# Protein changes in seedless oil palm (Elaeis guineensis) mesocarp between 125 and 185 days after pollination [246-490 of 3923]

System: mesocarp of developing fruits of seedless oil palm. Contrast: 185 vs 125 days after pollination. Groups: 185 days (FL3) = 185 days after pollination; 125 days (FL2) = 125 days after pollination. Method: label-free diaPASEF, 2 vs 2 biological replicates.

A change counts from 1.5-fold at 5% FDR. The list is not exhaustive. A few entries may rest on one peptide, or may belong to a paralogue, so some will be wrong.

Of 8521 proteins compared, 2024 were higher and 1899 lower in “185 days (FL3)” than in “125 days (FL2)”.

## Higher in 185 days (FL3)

| Gene or accession | Protein | Fold |
| --- | --- | --- |
| ncbi_105041070 | XP_010916164.2 cytosolic sulfotransferase 12 isoform X1 | 8.3-fold |
| ncbi_105049671 | XP_010927706.2 CBS domain-containing protein CBSX6 | 8.2-fold |
| ncbi_105048130 | XP_010925641.1 phosphoglucan phosphatase LSF1, chloroplastic | 8.2-fold |
| ncbi_105040922 | XP_010915981.1 3-oxoacyl-[acyl-carrier-protein] synthase I, chloroplastic | 8.2-fold |
| ncbi_105060617 | XP_019701365.1 isoamylase 3, chloroplastic | 8.2-fold |
| ncbi_105054706 | XP_010934578.1 uncharacterized protein LOC105054706 | 8-fold |
| ncbi_105048935 | XP_010926739.1 uncharacterized protein LOC105048935 isoform X1 | 8-fold |
| ncbi_105032745 | XP_010905629.2 pathogen-associated molecular patterns-induced protein A70 | 8-fold |
| ncbi_105050135 | XP_010928334.1 E3 ubiquitin-protein ligase KEG | 8-fold |
| ncbi_105050643 | XP_010929041.1 phosphoglycolate phosphatase 2 | 7.9-fold |
| ncbi_105048412 | XP_010926012.1 plastidic glucose transporter 4 | 7.8-fold |
| ncbi_105036555 | XP_010910613.2 beta-galactosidase | 7.8-fold |
| ncbi_105032900 | XP_029116992.1 cinnamoyl-CoA reductase 2 | 7.7-fold |
| ncbi_109504815 | XP_029116410.1 isoamylase 3, chloroplastic isoform X1 | 7.7-fold |
| ncbi_105050031 | XP_010928184.2 aspartyl protease family protein At5g10770 | 7.7-fold |
| ncbi_105040918 | XP_010915972.1 soluble starch synthase 1, chloroplastic/amyloplastic isoform X1 | 7.6-fold |
| ncbi_105043368 | XP_010919191.1 glutathione S-transferase U17 | 7.6-fold |
| ncbi_105048701 | XP_010926410.1 mitochondrial phosphate carrier protein 3, mitochondrial-like | 7.5-fold |
| ncbi_105033111 | XP_010906067.1 cycloartenol synthase | 7.4-fold |
| ncbi_105046902 | XP_010923950.1 pectinesterase | 7.4-fold |
| ncbi_105053751 | XP_010933323.1 protein HIGH ARSENIC CONTENT 1, mitochondrial | 7.3-fold |
| ncbi_105053029 | XP_010932330.1 pectinesterase | 7.3-fold |
| ncbi_105049998 | XP_010928138.1 fasciclin-like arabinogalactan protein 1 | 7.2-fold |
| ncbi_105060532 | XP_010942591.1 lycopene beta cyclase, chloroplastic/chromoplastic | 7.2-fold |
| ncbi_105041290 | XP_010916495.1 protein PTST, chloroplastic isoform X1 | 7.1-fold |
| ncbi_105042323 | XP_010917789.1 homocysteine S-methyltransferase 2 | 7-fold |
| ncbi_105052027 | XP_019708462.1 dicarboxylate transporter 1, chloroplastic | 7-fold |
| ncbi_105035820 | XP_010909818.1 NDR1/HIN1-like protein 12 | 6.9-fold |
| ncbi_105054948 | XP_010934915.1 zeta-carotene desaturase, chloroplastic/chromoplastic isoform X1 | 6.9-fold |
| ncbi_105034176 | XP_019702460.1 phosphoglucan, water dikinase, chloroplastic isoform X1 | 6.9-fold |
| ncbi_105036974 | XP_010910991.2 peroxidase 12-like | 6.9-fold |
| ncbi_105034366 | XP_010907802.1 uricase | 6.9-fold |
| ncbi_105045283 | XP_010921816.1 stress-related protein | 6.7-fold |
| ncbi_105035172 | XP_010908922.1 protein CDI | 6.6-fold |
| ncbi_105040424 | XP_010915238.1 PRA1 family protein F3 | 6.5-fold |
| ncbi_105043640 | XP_010919567.1 protein TRIGALACTOSYLDIACYLGLYCEROL 1, chloroplastic | 6.4-fold |
| ncbi_105033308 | XP_019707464.1 peroxidase 5 | 6.4-fold |
| ncbi_105057692 | XP_010938680.1 4-alpha-glucanotransferase DPE2 | 6.4-fold |
| ncbi_105045056 | XP_010921517.1 acetate/butyrate--CoA ligase AAE7, peroxisomal | 6.2-fold |
| ncbi_105053005 | XP_010932305.1 probable thimet oligopeptidase isoform X1 | 6.2-fold |
| ncbi_109505671 | XP_019704876.1 uncharacterized protein LOC109505671 isoform X1 | 6.1-fold |
| ncbi_105047036 | XP_010924122.1 phosphoenolpyruvate/phosphate translocator 1, chloroplastic | 6-fold |
| ncbi_105046511 | XP_010923409.1 cycloartenol-C-24-methyltransferase 1 | 6-fold |
| ncbi_105056790 | XP_010937407.2 chitinase 2-like | 5.9-fold |
| ncbi_105059073 | XP_010940537.1 uncharacterized protein LOC105059073 | 5.9-fold |
| ncbi_105034915 | XP_019702693.1 uncharacterized protein LOC105034915 | 5.9-fold |
| ncbi_105037358 | XP_029118287.1 cytochrome P450 71A1 isoform X2 | 5.9-fold |
| ncbi_105031976 | XP_010904589.1 probable inorganic phosphate transporter 1-4 | 5.9-fold |
| ncbi_105040264 | XP_019705167.1 LOW QUALITY PROTEIN: acyl transferase 7-like | 5.9-fold |
| ncbi_105053342 | XP_010932741.1 copper transporter 5.1 | 5.9-fold |
| ncbi_105045369 | XP_010921930.1 scarecrow-like protein 3 | 5.8-fold |
| ncbi_105060431 | XP_010942425.1 peroxisomal adenine nucleotide carrier 1 | 5.8-fold |
| ncbi_105052395 | XP_010931492.1 protein RETICULATA-RELATED 3, chloroplastic | 5.8-fold |
| ncbi_105057272 | XP_010938137.1 putative methyltransferase DDB_G0268948 | 5.7-fold |
| ncbi_105044488 | XP_010920711.1 vacuolar fusion protein MON1 homolog isoform X1 | 5.7-fold |
| ncbi_105058794 | XP_019710715.1 alpha-glucan water dikinase, chloroplastic isoform X1 | 5.7-fold |
| ncbi_105048456 | XP_019707580.1 polyadenylate-binding protein-interacting protein 6 isoform X1 | 5.7-fold |
| ncbi_105057682 | XP_010938669.1 eukaryotic peptide chain release factor subunit 1-3 | 5.7-fold |
| ncbi_105054269 | XP_010934062.1 uncharacterized protein LOC105054269 | 5.7-fold |
| ncbi_105051810 | XP_010930724.1 aldehyde dehydrogenase family 3 member H1 | 5.6-fold |
| ncbi_105049265 | XP_029121632.1 cycloartenol Synthase isoform X1 | 5.6-fold |

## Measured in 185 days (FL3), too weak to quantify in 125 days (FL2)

| Id | Protein | Replicates detected |
| --- | --- | --- |
| ncbi_105060220 | XP_010942132.1 nod factor hydrolase protein 1 | 2/2 |
| ncbi_105049912 | XP_010927997.1 UDP-glycosyltransferase 89B2 | 2/2 |
| ncbi_105053112 | XP_010932453.1 putative lipoxygenase 5 | 2/2 |
| ncbi_105043910 | XP_010919939.1 non-specific phospholipase C4 | 2/2 |
| ncbi_105039735 | XP_010914301.1 D-3-phosphoglycerate dehydrogenase 1, chloroplastic-like | 2/2 |
| ncbi_105035592 | XP_019703936.1 pectin acetylesterase 12 | 2/2 |
| ncbi_105040131 | XP_010914823.1 microtubule-associated protein 70-1 | 2/2 |
| ncbi_105055275 | XP_019709410.1 protein PIN-LIKES 7 | 2/2 |
| ncbi_105060526 | XP_010942585.1 phosphatidylinositol/phosphatidylcholine transfer protein SFH9 | 2/2 |
| ncbi_105043800 | XP_010919815.1 beta-amylase 3, chloroplastic | 2/2 |
| ncbi_105041422 | XP_010916697.1 protein DETOXIFICATION 27 | 2/2 |
| ncbi_105035780 | XP_010909778.1 uncharacterized protein LOC105035780 isoform X1 | 2/2 |
| ncbi_105033866 | XP_010907128.1 probable UDP-arabinose 4-epimerase 1 isoform X1 | 2/2 |
| ncbi_105057306 | XP_010938191.1 Golgi apparatus membrane protein-like protein ECHIDNA | 2/2 |
| ncbi_105051098 | XP_010929690.1 ethylene-responsive transcription factor ERF113 | 2/2 |
| ncbi_105046634 | XP_010923587.1 probable inactive purple acid phosphatase 2 | 2/2 |
| ncbi_105057506 | XP_010938443.1 metal tolerance protein 2 | 2/2 |
| ncbi_105038818 | XP_010913025.1 uncharacterized protein LOC105038818 | 2/2 |
| ncbi_105056874 | XP_019706783.2 polygalacturonase-like | 2/2 |
| ncbi_105060630 | XP_019701384.1 isoflavone reductase homolog isoform X1 | 2/2 |
| ncbi_105036844 | XP_010910873.1 cysteine-rich repeat secretory protein 55 | 2/2 |
| ncbi_105037085 | XP_010911090.1 uncharacterized protein LOC105037085 | 2/2 |
| ncbi_105060533 | XP_010942592.1 putative UDP-rhamnose:rhamnosyltransferase 1 | 2/2 |
| ncbi_105040511 | XP_010915367.1 acid phosphatase 1 isoform X1 | 2/2 |
| ncbi_105040598 | XP_010915493.1 peroxidase P7 | 2/2 |
| ncbi_105039019 | XP_010913294.1 anthocyanidin 3-O-glucosyltransferase 2 | 2/2 |
| ncbi_105054501 | XP_010934327.1 phenylalanine ammonia-lyase | 2/2 |
| ncbi_105038434 | XP_010912554.1 1-aminocyclopropane-1-carboxylate oxidase | 2/2 |
| ncbi_105050114 | XP_010928300.1 pyrophosphate-energized vacuolar membrane proton pump | 2/2 |
| ncbi_105038904 | XP_010913121.1 probable sodium/metabolite cotransporter BASS3, chloroplastic isoform X1 | 2/2 |
| ncbi_105051791 | XP_010930697.1 protein disulfide isomerase-like 5-4 isoform X1 | 2/2 |
| ncbi_109505272 | XP_019703281.2 cytochrome c oxidase assembly factor 5 | 2/2 |
| ncbi_105057705 | XP_010938702.1 inactive beta-amylase 9 | 2/2 |
| ncbi_105041005 | XP_010916088.1 chalcone synthase | 2/2 |
| ncbi_105043907 | XP_010919934.1 uncharacterized protein At2g38710 | 2/2 |
| ncbi_105046082 | XP_010922883.1 desiccation-related protein clone PCC6-19 | 2/2 |
| ncbi_105052523 | XP_010931657.1 uncharacterized protein LOC105052523 | 2/2 |
| ncbi_105037446 | XP_010911410.2 flavin-containing monooxygenase FMO GS-OX-like 4 | 2/2 |
| ncbi_105058949 | XP_029116080.1 glutamine synthetase nodule isozyme isoform X1 | 2/2 |
| ncbi_105041253 | XP_010916436.1 LOW QUALITY PROTEIN: alpha/beta hydrolase domain-containing protein 17B | 2/2 |
| ncbi_105044856 | XP_010921201.1 probable LRR receptor-like serine/threonine-protein kinase At1g06840 isoform X1 | 2/2 |
| ncbi_105049927 | XP_019708805.2 receptor-like serine/threonine-protein kinase SD1-8 | 2/2 |
| ncbi_105039894 | XP_010914509.1 pathogenesis-related protein 1 | 2/2 |
| ncbi_105054081 | XP_010933783.1 uncharacterized protein LOC105054081 | 2/2 |
| ncbi_105038034 | XP_010912020.1 ethylene-responsive transcription factor ABR1 | 2/2 |
| ncbi_105054504 | XP_010934335.1 uncharacterized protein LOC105054504 | 2/2 |
| ncbi_105036606 | XP_010910661.1 pathogenesis-related protein 1 | 2/2 |
| ncbi_105033582 | XP_010906748.1 uncharacterized protein LOC105033582 | 2/2 |
| ncbi_105040374 | XP_010915166.1 protein NRT1/ PTR FAMILY 4.6 isoform X1 | 2/2 |
| ncbi_105060823 | XP_010942965.1 xylulose 5-phosphate/phosphate translocator, chloroplastic | 2/2 |
| ncbi_105040810 | XP_019704429.1 LOW QUALITY PROTEIN: proline-rich receptor-like protein kinase PERK1 | 2/2 |
| ncbi_105058020 | XP_010939075.1 signal peptide peptidase 1 isoform X1 | 2/2 |
| ncbi_105038049 | XP_010912040.1 uncharacterized protein LOC105038049 isoform X1 | 2/2 |
| ncbi_105045975 | XP_010922736.1 non-specific lipid-transfer protein 1 | 2/2 |
| ncbi_105032902 | XP_010905794.1 cinnamoyl-CoA reductase 1 | 2/2 |
| ncbi_105057927 | XP_010938952.1 NADPH-dependent aldehyde reductase-like protein, chloroplastic | 2/2 |
| ncbi_105036141 | XP_010910189.1 5'-adenylylsulfate reductase 3, chloroplastic | 2/2 |
| ncbi_105034467 | XP_019703642.1 uncharacterized protein LOC105034467 | 2/2 |
| ncbi_105044830 | XP_010921158.1 trans-cinnamate 4-monooxygenase | 2/2 |
| ncbi_105032115 | XP_010904770.1 CASP-like protein 1E1 | 2/2 |
| ncbi_105034616 | XP_019703522.1 protein root UVB sensitive 6 | 2/2 |
| ncbi_105057288 | XP_010938161.1 glutathione S-transferase U8 | 2/2 |

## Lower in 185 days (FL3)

| Gene or accession | Description | Fold |
| --- | --- | --- |
| ncbi_105033910 | XP_010907188.1 5'-methylthioadenosine/S-adenosylhomocysteine nucleosidase 2 isoform X1 | 7.7-fold |
| ncbi_105048398 | XP_010925994.1 18.1 kDa class I heat shock protein | 7.6-fold |
| ncbi_105038918 | XP_010913139.1 uncharacterized protein LOC105038918 isoform X1 | 7.5-fold |
| ncbi_105060182 | XP_010942093.1 chorismate mutase 2 isoform X1 | 7.5-fold |
| ncbi_105057662 | XP_029124073.1 protein EARLY RESPONSIVE TO DEHYDRATION 15 | 7.5-fold |
| ncbi_105038544 | XP_010912687.1 cytochrome c | 7.4-fold |
| ncbi_12079388 | YP_006073099.1 photosystem II protein D2 | 7.4-fold |
| ncbi_105043921 | XP_010919951.1 subtilisin-like protease SBT1.5 | 7.3-fold |
| ncbi_105033755 | XP_010906967.1 subtilisin-like protease SBT1.2 | 7.2-fold |
| ncbi_105051655 | XP_010930476.1 uncharacterized protein LOC105051655 | 7.2-fold |
| ncbi_105057185 | XP_010937981.1 WEB family protein At2g38370 | 7-fold |
| ncbi_105044875 | XP_010921235.1 uncharacterized protein LOC105044875 | 6.9-fold |
| ncbi_105040182 | XP_010914895.1 transcription factor HY5 | 6.9-fold |
| ncbi_12079471 | YP_006073110.1 ATP synthase CF1 epsilon subunit | 6.9-fold |
| ncbi_105060437 | XP_010942432.1 UPF0603 protein Os05g0401100, chloroplastic | 6.9-fold |
| ncbi_105056625 | XP_010937186.1 uncharacterized protein LOC105056625 | 6.9-fold |
| ncbi_105040605 | XP_010915540.1 probable 2-oxoglutarate-dependent dioxygenase AOP1 | 6.8-fold |
| ncbi_105037434 | XP_010911401.1 Bowman-Birk type trypsin inhibitor | 6.8-fold |
| ncbi_105040145 | XP_010914852.1 short-chain dehydrogenase reductase 3b | 6.7-fold |
| ncbi_105040509 | XP_010915365.1 acid phosphatase 1 | 6.6-fold |
| ncbi_105045274 | XP_010921802.1 glutathione S-transferase 3 | 6.5-fold |
| ncbi_105033338 | XP_010906401.1 psbP domain-containing protein 6, chloroplastic | 6.5-fold |
| ncbi_105033080 | XP_010906036.1 histone H1 | 6.5-fold |
| ncbi_105059862 | XP_010941636.1 protein PHLOEM PROTEIN 2-LIKE A1 | 6.4-fold |
| ncbi_105048210 | XP_010925747.1 uncharacterized protein LOC105048210 | 6.4-fold |
| ncbi_105033314 | XP_010906354.2 LOW QUALITY PROTEIN: protein YABBY 2 | 6.3-fold |
| ncbi_105036672 | XP_010910722.1 auxin-binding protein ABP20 | 6.3-fold |
| ncbi_105051050 | XP_010929624.1 probable inactive shikimate kinase like 1, chloroplastic | 6.3-fold |
| ncbi_105052291 | XP_010931358.1 non-specific lipid-transfer protein 1 | 6.3-fold |
| ncbi_105039804 | XP_010914386.2 uncharacterized protein LOC105039804 | 6.2-fold |
| ncbi_105051990 |  | 6.2-fold |
| ncbi_105049258 | XP_010927151.1 ranBP2-type zinc finger protein At1g67325 isoform X1 | 6.1-fold |
| ncbi_12079378 | YP_006073090.1 ATP synthase CF0 subunit I | 6.1-fold |
| ncbi_105040798 | XP_029119117.1 chaperone protein DnaJ isoform X1 | 6.1-fold |
| ncbi_105046768 | XP_019706731.1 uncharacterized protein LOC105046768 isoform X1 | 6-fold |
| ncbi_105054115 | XP_010933851.1 uncharacterized protein LOC105054115 | 6-fold |
| ncbi_105041426 | XP_010916701.1 uncharacterized protein LOC105041426 | 5.9-fold |
| ncbi_105057625 | XP_010938585.1 annexin D3 | 5.9-fold |
| ncbi_105046300 | XP_010923159.1 18.1 kDa class I heat shock protein | 5.8-fold |
| ncbi_105056307 | XP_010936761.1 ATP synthase subunit O, mitochondrial | 5.8-fold |
| ncbi_105032400 | XP_010905146.1 glycine-rich RNA-binding protein 2, mitochondrial | 5.8-fold |
| ncbi_105037367 | XP_010911341.1 thioredoxin-like fold domain-containing protein MRL7L homolog, chloroplastic isoform X1 | 5.8-fold |
| ncbi_105050487 | XP_010928835.1 rhodanese-like domain-containing protein 9, chloroplastic | 5.7-fold |
| ncbi_105056708 | XP_010937316.1 probable nucleoredoxin 1-1 | 5.7-fold |
| ncbi_105046984 | XP_010924048.1 protein THYLAKOID FORMATION1, chloroplastic | 5.6-fold |
| ncbi_105044061 | XP_010920151.1 thiosulfate sulfurtransferase 18 isoform X1 | 5.6-fold |
| ncbi_105056900 | XP_010937568.1 thylakoid lumenal 15 kDa protein 1, chloroplastic isoform X1 | 5.5-fold |
| ncbi_105034903 | XP_010908531.1 high mobility group B protein 1 | 5.5-fold |
| ncbi_105037531 | XP_010911487.2 putative receptor protein kinase ZmPK1 | 5.5-fold |
| ncbi_105050482 | XP_019708027.1 protein EMSY-LIKE 3 isoform X3 | 5.4-fold |
| ncbi_105054575 | XP_010934416.1 putative UDP-rhamnose:rhamnosyltransferase 1 | 5.4-fold |
| ncbi_105052189 | XP_029122610.1 tropinone reductase homolog At5g06060 isoform X1 | 5.4-fold |
| ncbi_105048157 | XP_010925672.1 heme-binding protein 2 | 5.4-fold |
| ncbi_105058576 | XP_010939841.1 protein STRUBBELIG-RECEPTOR FAMILY 6 isoform X1 | 5.3-fold |
| ncbi_105049292 | XP_010927200.1 60S acidic ribosomal protein P3 | 5.3-fold |
| ncbi_105054931 | XP_010934885.1 haloacid dehalogenase-like hydrolase domain-containing protein Sgpp | 5.3-fold |
| ncbi_105037657 | XP_010911601.2 probable mannitol dehydrogenase | 5.3-fold |
| ncbi_105045680 | XP_010922346.1 selenoprotein H | 5.3-fold |
| ncbi_105056517 | XP_010937037.1 LRR receptor kinase BAK1 | 5.2-fold |
| ncbi_105041681 | XP_010916976.1 uncharacterized oxidoreductase At4g09670 | 5.2-fold |
| ncbi_105060214 | XP_010942124.1 uncharacterized protein LOC105060214 | 5.2-fold |

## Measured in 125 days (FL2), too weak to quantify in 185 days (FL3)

| Id | Protein name | Replicates detected |
| --- | --- | --- |
| ncbi_12079475 | YP_006073117.1 cytochrome f | 2/2 |
| ncbi_105040060 | XP_029118018.1 albumin-2-like, partial | 2/2 |
| ncbi_105059353 | XP_010940921.1 LRR receptor-like serine/threonine-protein kinase ERL1 | 2/2 |
| ncbi_105049673 | XP_010927709.1 uncharacterized protein At3g27210 isoform X1 | 2/2 |
| ncbi_105047188 | XP_010924306.1 chlorophyll a-b binding protein of LHCII type 1 | 2/2 |
| ncbi_105038372 | XP_010912465.1 protein RALF-like 34 | 2/2 |
| ncbi_105037980 | XP_010911928.1 36.4 kDa proline-rich protein | 2/2 |
| ncbi_105035741 | XP_010909719.1 ferredoxin C 2, chloroplastic | 2/2 |
| ncbi_105051562 | XP_010930366.1 22.7 kDa class IV heat shock protein | 2/2 |
| ncbi_105041991 | XP_010917384.1 E3 ubiquitin-protein ligase AIP2 | 2/2 |
| ncbi_105035280 | XP_010909098.1 peptidyl-prolyl cis-trans isomerase FKBP16-3, chloroplastic | 2/2 |
| ncbi_105032296 | XP_029116808.1 protein YABBY 2 | 2/2 |
| ncbi_105055907 | XP_010936230.1 50S ribosomal protein 6, chloroplastic | 2/2 |
| ncbi_105040023 | XP_010914698.2 short-chain dehydrogenase reductase 3b-like | 2/2 |
| ncbi_105045774 | XP_010922471.1 phototropin-1A isoform X1 | 2/2 |
| ncbi_105054925 | XP_010934876.1 pentatricopeptide repeat-containing protein At1g32415, mitochondrial | 2/2 |
| ncbi_105051717 | XP_010930588.1 protein MAINTENANCE OF PSII UNDER HIGH LIGHT 1 | 2/2 |
| ncbi_105041256 | XP_010916440.1 18.1 kDa class I heat shock protein | 2/2 |
| ncbi_105060528 | XP_010942587.1 UPF0481 protein At3g47200-like | 2/2 |
| ncbi_105038164 | XP_010912178.1 lamin-like protein | 2/2 |
| ncbi_105043824 | XP_010919842.1 expansin-like B1 | 2/2 |
| ncbi_105043404 | XP_010919239.1 E3 ubiquitin ligase BIG BROTHER-related isoform X1 | 2/2 |
| ncbi_105052307 | XP_010931379.1 glycerol-3-phosphate dehydrogenase | 2/2 |
| ncbi_105051242 | XP_010929892.1 ATP synthase gamma chain 1, chloroplastic | 2/2 |
| ncbi_12079391 | YP_006073104.1 photosystem I P700 apoprotein A1 | 2/2 |
| ncbi_105056942 | XP_010937630.1 metallothionein-like protein type 2 | 2/2 |
| ncbi_105051360 | XP_010930052.1 trihelix transcription factor GT-1 | 2/2 |
| ncbi_105058115 | XP_010939213.1 protein DROOPING LEAF isoform X1 | 2/2 |
| ncbi_105042811 | XP_010918444.1 protochlorophyllide reductase | 2/2 |
| ncbi_105049232 | XP_010927152.1 light-harvesting complex-like protein OHP2, chloroplastic | 2/2 |
| ncbi_105059846 | XP_010941612.1 uncharacterized protein At4g15545 isoform X1 | 2/2 |
| ncbi_105051112 | XP_010929713.1 uncharacterized protein At4g14100 | 2/2 |
| ncbi_105055770 | XP_010936049.1 uncharacterized protein LOC105055770 | 2/2 |
| ncbi_105047980 | XP_010925447.2 pathogen-associated molecular patterns-induced protein A70 | 2/2 |
| ncbi_105038484 | XP_010912590.1 NAC domain-containing protein 104 | 2/2 |
| ncbi_105042719 | XP_019705769.1 LOW QUALITY PROTEIN: uncharacterized protein LOC105042719 | 2/2 |
| ncbi_105048111 | XP_010925616.1 peroxidase P7 | 2/2 |
| ncbi_105035923 | XP_010909937.1 probable inositol oxygenase | 2/2 |
| ncbi_105032278 | XP_010904984.1 probable protein phosphatase 2C 27 isoform X1 | 2/2 |
| ncbi_105049680 | XP_010927717.1 UPF0235 protein At5g63440 isoform X1 | 2/2 |
| ncbi_114914500 | XP_029122231.1 gibberellin 20 oxidase 2-like | 2/2 |
| ncbi_105056050 | XP_010936415.1 uncharacterized protein LOC105056050 | 2/2 |
| ncbi_105048270 | XP_019707552.1 BURP domain-containing protein 6 | 2/2 |
| ncbi_105059625 | XP_010941297.1 acyl-CoA-binding domain-containing protein 5 isoform X1 | 2/2 |
| ncbi_105052889 | XP_019709002.1 tetratricopeptide repeat protein SKI3 isoform X1 | 2/2 |
| ncbi_105055632 | XP_010935831.1 probable xyloglucan endotransglucosylase/hydrolase protein 32 | 2/2 |
| ncbi_105056647 | XP_019709860.1 uncharacterized protein C630.12 | 2/2 |
| ncbi_105047122 | XP_010924236.1 probable calcium-binding protein CML36 | 2/2 |
| ncbi_105053186 | XP_010932563.1 probable inactive receptor kinase At1g48480 | 2/2 |
| ncbi_105060347 | XP_010942312.2 glyceraldehyde-3-phosphate dehydrogenase A, chloroplastic | 2/2 |
| ncbi_105040026 | XP_010914706.1 tRNA:m(4)X modification enzyme TRM13 homolog isoform X1 | 2/2 |
| ncbi_105048817 | XP_010926573.1 EG45-like domain containing protein | 2/2 |
| ncbi_105055156 | XP_010935202.1 thiosulfate sulfurtransferase 16, chloroplastic isoform X1 | 2/2 |
| ncbi_105061465 | XP_010943821.1 uncharacterized protein LOC105061465 | 2/2 |
| ncbi_105036836 | XP_010910869.1 carboxymethylenebutenolidase homolog | 2/2 |
| ncbi_105048275 | XP_029121345.1 LOW QUALITY PROTEIN: BURP domain-containing protein 3 | 2/2 |
| ncbi_105034752 | XP_010908319.1 cytochrome b561 and DOMON domain-containing protein At3g25290 | 2/2 |
| ncbi_105038928 | XP_010913164.2 thylakoid lumenal 19 kDa protein, chloroplastic | 2/2 |
| ncbi_105041109 | XP_010916221.2 centromere protein V | 2/2 |
| ncbi_105059505 | XP_010941127.1 beta-fructofuranosidase 1 | 2/2 |
| ncbi_105058198 | XP_010939357.1 probable zinc metallopeptidase EGY3, chloroplastic | 2/2 |